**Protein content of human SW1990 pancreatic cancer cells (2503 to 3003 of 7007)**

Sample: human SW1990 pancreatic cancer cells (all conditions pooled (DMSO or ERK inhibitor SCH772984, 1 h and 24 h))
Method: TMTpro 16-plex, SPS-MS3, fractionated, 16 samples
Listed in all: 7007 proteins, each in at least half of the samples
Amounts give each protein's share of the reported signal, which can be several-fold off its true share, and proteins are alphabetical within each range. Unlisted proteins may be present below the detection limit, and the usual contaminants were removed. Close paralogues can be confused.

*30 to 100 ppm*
AAAS
AAMP
ABHD14B
ACAA1
ACAT2
ACBD5
ACOX1
ACP1
ACSF2
ADAM10
AJUBA
AKT1S1
AKT2
ANKRD50
APLP2
APOBEC3B
ARFGEF1
ARGLU1
ARHGAP17
ARHGAP5
ARHGEF18
ARID1A
ARL1
ARMC1
ARMC8
ARMT1
ARPC1A
ASCC2
ATP5MK
ATP5PB
ATP5PF
ATP6V0A1
ATP6V0D1
ATP6V1F
AURKA
BAG5
BAZ1A
BCAT2
BCCIP
BCR
BCS1L
BPTF
BST2
BYSL
C6orf132
C7orf25
C9orf78
CALCOCO2
CANT1
CAPS
CARMIL1
CASK
CASP8
CAVIN3
CC2D1A
CCDC25
CCDC86
CCDC91
CCNT1
CD40
CD47
CD99
CDC123
CDC16
CDC27
CDK7
CGB3/CGB1/CGB7/…
CHCHD4
CHD1
CHID1
CHMP2A
CHMP4A
CHTOP
CIRBP
CISD1
CLASP2
CLEC3B
CLIP2
CLTA
CMSS1
CNOT2
CNOT3
COG2
COG5
COL17A1
COPS7A
COPS8
CORO7
CPSF4
CPT2
CRTAP
CRYL1
CSNK1D
CSPG4
CSTF1
CSTF3
CTBP2
CTCF
CTH
CTPS2
CTSA
CTSH
CTSV
CTSZ
CUX1
CWC15
CYB5R2
CYBRD1
CYP51A1
DCAF13
DCTD
DCTN4
DDX10
DDX20
DDX47
DHFR
DHRS11
DHRS4
DICER1
DIP2B
DMAP1
DNAJB12
DNAJC5
DRG2
DTD1
DUS3L
DYNLL2
ECT2
EDC3
EEF1E1
EFNB1
EIF2B4
EIF2D
EIF4G3
EMC8
ENDOD1
ENY2
EP400
EPCAM
EPS8L1
EPSTI1
ERCC2
ERGIC2
ERH
ERI1
ERVK3-1
EXOC2
EXOC3
EXOSC1
EXOSC6
FAF1
FAH
FAHD1
FAHD2A/FAHD2B
FAM114A1
FAM114A2
FAM177A1
FAM83H
FBLIM1
FHOD1
FNDC3B
FNTA
FOXK1
FRYL
FTO
FTSJ1
FUT8
FXR2
GABPA
GATAD2B
GCLM
GEMIN4
GNA13
GNL2
GNL3L
GPALPP1
GPATCH4
GPRC5B
GPRIN1
GPT2
GTF3C3
GYG1
H1-10
HACD2
HACD3
HAUS6
HDHD5
HEATR3
HEATR5A
HEBP1
HELLS
HERC2
HEXA
HINT2
HLTF
HMCES
HNRNPLL
HOOK2
HTATIP2
HTT
HYPK
IAH1
IDH3G
IDI1
IFIT2
IFT27
IGBP1
INTS3
IRF2BP2
IRGQ
ISOC1
ITGB6
KHDRBS3
KIF21A
KIFBP
KLC4
KNOP1
KNSTRN
KRAS
KYNU
LACTB
LARP7
LAS1L
LGMN
LMF2
LRRFIP2
LZTFL1
MACROH2A2
MAGT1
MAN2A1
MAN2B1
MAP7D3
MARK2
MBOAT7
MEPCE
METTL13
METTL3
MFN1
MIA2
MICAL3
MICALL1
MID1
MIX23
MKKS
MLH1
MNAT1
MPDZ
MRPL1
MRPL32
MRPL4
MRPL48
MRPL9
MRPS16
MRPS2
MRPS25
MRPS26
MRPS30
MTCL2
MTF2
MTHFR
MTHFS
MTX2
MUC16
MYADM
MYD88
MYDGF
MYH11
MYL6B
MYLK
MYO1E
NADSYN1
NAXD
NBAS
NCBP3
NDRG2
NDUFAF2
NDUFB11
NDUFC2/NDUFC2-KCTD14
NDUFS4
NECAP2
NEK7
NELFCD
NENF
NF2
NIP7
NIPSNAP2
NMD3
NNMT
NOC4L
NOL6
NOL9
NOTCH2
NRP2
NSA2
NT5C2
NUBP1
NUF2
NUP210
NUP43
NUP58
NUP88
OCIAD2
ODR4
OGFOD1
OSBPL11
OSGEP
OTUD6B
P3H1
PAF1
PAFAH1B2
PALS1
PANK4
PCCA
PCCB
PCF11
PCYT1A
PDLIM4
PEX19
PGM5
PHF3
PHF5A
PHF6
PHIP
PIH1D1
PIK3C2A
PIP4K2C
PIR
PLAU
PLK1
PNPO
PPIE
PPIF
PPIG
PPIL2
PPM1A
PPP1CB
PPP1R21
PPP4R2
PPP6R1
PQBP1
PREB
PRKAG1
PRMT3
PROSER2
PRPSAP1
PSMB10
PSMB6
PSMD10
PSME3
PSME3IP1
PTGR1
PTK2B
PTPN13
PTPN6
PTPRK
PWP2
PYCR3
RAB10
RAB11FIP1
RAB5B
RAB9A
RABAC1
RABEP1
RACGAP1
RAP2B
RAVER1
RBCK1
RBM34
RBM42
RCL1
RHPN2
RIN1
RING1
RNASEH2A
ROCK1
RPRD2
RPTOR
S100A16
SAAL1
SAP18
SARS2
SCAMP1
SDC1
SEC11A
SEC14L2
SEC24B
SEC61G
SELENOF
SFSWAP
SFXN1
SHC1
SIPA1
SKIC8
SLC12A2
SLC16A1
SLC25A15
SLC25A17
SLC25A22
SLFN11
SLMAP
SMAD3
SMARCD2
SMARCE1
SMN1
SNAP29
SNRPD1
SNX17
SNX27
SNX3
SNX8
SPAG5
SPAG7
SPC24
SPC25
SPECC1
SPEN
SPINT1
SPON1
SRPK1
SRSF10
SSR3
STAG1
STAT5B
STK3
STRN3
STX5
SUGP2
SUMF2
SYNE2
SYNJ2BP
SYNRG
TAB1
TACSTD2
TAPBP
TATDN1
TBC1D4
TBC1D9B
TCAF1
TELO2
TFB2M
TFIP11
TGFB1I1
THADA
THOC1
THOC6
TIA1
TM9SF1
TM9SF3
TMED1
TMEM263
TMEM97
TMX3
TNRC6B
TOMM5
TOR1AIP2
TPP1
TRAF2
TRAPPC3
TRIM29
TRIOBP
TRMT112
TRMT5
TRRAP
TSC2
TSFM
TTI1
TUT7
UBA3
UBA7
UBE2H
UBE2L6
UBE3C
UBR5
UNK
UPF2
UQCC1
UQCR10
UQCRH/UQCRHL
UROD
USP25
USP4
USP8
UTP18
UTP25
UTP6
VAC14
VMA21
VPS35L
VPS51
VRK1
WASL
WDR33
WDR48
WDR6
WIPF2
WTAP
ZC3H7B
ZMAT5
ZNF462
ZNRD2
ZPR1